Title: Rhodotorula toruloides RHTO_03406 D-lactaldehyde dehydrogenase

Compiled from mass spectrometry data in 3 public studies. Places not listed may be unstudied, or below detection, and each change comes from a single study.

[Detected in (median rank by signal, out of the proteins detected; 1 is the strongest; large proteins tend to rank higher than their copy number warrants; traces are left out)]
* cultured cells; #1000 of 2800 (3 studies, 560 to 1100)

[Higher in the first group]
* xylose vs glucose as sole carbon source — Rhodotorula toruloides CBS 14 cells grown in batch bioreactor cultures under nitrogen limitation — 4.9-fold (n=3)
* xylose vs glucose as carbon source, exponential phase — Rhodotorula toruloides CCT 7815 cells grown in batch bioreactors in chemically defined mineral medium — 9.4-fold (n=2)

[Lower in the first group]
* 120 h stationary phase vs 48 h exponential phase — Rhodotorula toruloides cells grown on xylose in batch bioreactors — 1.8-fold (n=3)
* 168 h late stationary phase vs 48 h exponential phase — Rhodotorula toruloides cells grown on xylose in batch bioreactors — 2.3-fold (n=3)